== ABC transporter domain-containing protein (CHLRE_08g372250v5), Chlamydomonas reinhardtii ==

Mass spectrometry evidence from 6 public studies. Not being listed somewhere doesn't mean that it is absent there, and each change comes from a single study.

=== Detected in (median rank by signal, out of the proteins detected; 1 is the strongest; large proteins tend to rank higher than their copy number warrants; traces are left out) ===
• cultured cells — #2200 of 5300 (5 studies, 980 to 3400)

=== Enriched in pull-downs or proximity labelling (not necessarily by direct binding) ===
• HA-tagged uL5 pull-down (chloramphenicol) vs untagged control pull-down [anti-HA pull-downs from Chlamydomonas reinhardtii cells]: 14× (n=3)
• HA-tagged uS3 pull-down (chloramphenicol) vs wild-type untagged control pull-down [anti-HA pull-downs from Chlamydomonas reinhardtii cells]: quantified only in uS3 chloramphenicol (n=3)